Title: Canis lupus PIR (Pirin)

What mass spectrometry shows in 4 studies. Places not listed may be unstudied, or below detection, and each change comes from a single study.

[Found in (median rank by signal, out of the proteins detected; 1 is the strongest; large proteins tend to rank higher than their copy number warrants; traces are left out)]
* endothelial colony-forming cells — no. 180 of 7200 (1 study)

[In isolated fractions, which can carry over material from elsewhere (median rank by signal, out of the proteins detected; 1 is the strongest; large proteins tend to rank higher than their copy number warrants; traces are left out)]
* adipose-derived mesenchymal stem cells, culture medium — no. 110 of 580 (2 studies, 100 to 120)

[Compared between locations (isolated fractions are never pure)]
* duodenum vs stomach [gastrointestinal mucus from dogs]: quantified only in Stomach (n=2)